# 1-Carboxyethylvaline

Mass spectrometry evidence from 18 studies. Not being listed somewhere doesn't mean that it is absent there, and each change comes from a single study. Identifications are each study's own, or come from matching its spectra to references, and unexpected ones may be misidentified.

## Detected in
blood plasma (Homo sapiens)	6 studies
blood plasma (Mus musculus)	2 studies
right ventricle (Rattus norvegicus)	2 studies
MDCK cells (Canis lupus familiaris)	1 study
blood serum (Homo sapiens)	1 study
blood serum (Homo sapiens with Plasmodium falciparum)	1 study
urine (Homo sapiens)	1 study
fallopian tube epithelial cells (Homo sapiens)	1 study
ovarian cancer cells (Homo sapiens)	1 study
edible part (Lactuca sativa)	1 study
feces (Mus musculus)	1 study
blood plasma (Mus musculus with Plasmodium chabaudi)	1 study
heart (Mus musculus)	1 study
blood serum (Mus musculus)	1 study
colon mucosa (Mus musculus)	1 study
gastrocnemius muscle (Mus musculus)	1 study
edible part (Olea europaea)	1 study
feces (microbial community with Homo sapiens)	1 study

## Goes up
blood plasma of obese adults vs blood plasma of lean adults without neuropathy; obesity without neuropathy vs lean controls: 1.7× (n=43)
blood plasma of obese adults vs blood plasma of lean adults without neuropathy; obese with neuropathy vs lean controls: 1.7× (n=43)

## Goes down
stool of people with primary Clostridioides difficile infection; week 4 vs week 1 after diagnosis: 3.2× (n=36)
right ventricular free wall of adult male rats; SC144 vs vehicle, both in monocrotaline rats: 2.2× (n=10)